== Macaca mulatta Selenoprotein F (SELENOF) ==

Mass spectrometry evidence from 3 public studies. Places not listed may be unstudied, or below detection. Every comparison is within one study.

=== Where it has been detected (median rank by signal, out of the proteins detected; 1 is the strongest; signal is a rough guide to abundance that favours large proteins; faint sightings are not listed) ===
* seminal plasma [no. 580 of 1600 (1 study)]
* thyroid gland [no. 1700 of 5000 (1 study)]
* lung [no. 2400 of 6200 (1 study)]
* stomach [no. 2800 of 6600 (1 study)]
* pancreas [no. 2500 of 5300 (1 study)]
* pituitary gland [no. 3000 of 7200 (1 study)]
* adrenal gland [no. 3200 of 7100 (1 study)]
* kidney [no. 3000 of 5900 (1 study)]
* liver [no. 2800 of 4900 (1 study)]
* thymus [no. 3400 of 6800 (1 study)]
* duodenum [no. 3200 of 5900 (1 study)]
* ileocecum [no. 3600 of 5300 (1 study)]
* fallopian tube [no. 4300 of 6400 (1 study)]

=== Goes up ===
* albumin-depleted amniotic fluid from pregnant rhesus macaques; gestation day 110 vs day 85: 1.6× (n=7)
* albumin-depleted amniotic fluid from pregnant rhesus macaques; gestation day 135 vs day 85: 2× (n=7)